# Selenoprotein O (At5g13030), Arabidopsis thaliana

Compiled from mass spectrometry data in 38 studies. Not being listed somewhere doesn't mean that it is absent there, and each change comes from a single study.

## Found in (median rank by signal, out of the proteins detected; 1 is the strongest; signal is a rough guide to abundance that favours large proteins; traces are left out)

- cell suspension culture: #230 of 4800 (1 study)
- leaf epidermis (Arabidopsis thaliana with Fusarium graminearum): #470 of 3600 (1 study)
- leaf epidermis: #510 of 3700 (1 study)
- embryo: #500 of 1900 (1 study)
- whole plant: #980 of 4600 (3 studies, 940 to 1000)
- leaf: #920 of 2800 (7 studies, 200 to 2100)
- seedling: #1200 of 4000 (13 studies, middle half 1100 to 1400)
- cultured cells: #1100 of 3500 (3 studies, 850 to 1900)
- seedling (Arabidopsis thaliana with Actinacidiphila cocklensis): #930 of 2400 (1 study)
- seedling (Arabidopsis thaliana with Actinacidiphila bryophytorum): #940 of 2400 (1 study)
- rosette: #1400 of 3800 (3 studies, 870 to 1800)
- root: #2100 of 7100 (4 studies, 1300 to 3900)
- shoot: #2100 of 6000 (3 studies, 1300 to 2200)
- dry seed: #1700 of 2800 (1 study)

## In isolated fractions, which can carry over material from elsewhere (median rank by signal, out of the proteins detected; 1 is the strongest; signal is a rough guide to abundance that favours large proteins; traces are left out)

- leaf, ammonium sulfate fraction: #270 of 1300 (1 study)
- hypocotyl, cytosol: #640 of 2900 (1 study)

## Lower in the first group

- leaves of hydroponically grown Arabidopsis thaliana plants carrying dexamethasone-inducible Agrobacterium ipt (DEX:IPT); cold (5 °C, 7 days) at low light vs 20 °C at standard light, both with dexamethasone: 4.6×
- whole seedlings of Arabidopsis thaliana Col-0 grown 3 days in the dark; 72 h white light vs 0 h (etiolated): 2.3× (n=3)
- whole seedlings of Arabidopsis thaliana Col-0 grown 3 days in the dark; 96 h white light vs 0 h (etiolated): 2.4× (n=3)
- 6-day-old Arabidopsis thaliana Col-0 seedlings; lincomycin vs untreated, in Col-0: 1.9× (n=3)